## Transcription initiation factor IIB (TfIIB) in Drosophila melanogaster

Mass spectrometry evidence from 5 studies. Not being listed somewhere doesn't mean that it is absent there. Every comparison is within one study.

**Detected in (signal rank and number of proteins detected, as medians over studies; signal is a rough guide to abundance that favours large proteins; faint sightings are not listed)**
- S2R+ cells: no. 2300 of 4200 (1 study)
- head: no. 2900 of 5800 (2 studies, 2300 to 3400)
- testis: no. 2900 of 5700 (1 study)
- larva: no. 2800 of 5000 (1 study)
- prepupa: no. 3300 of 6900 (1 study)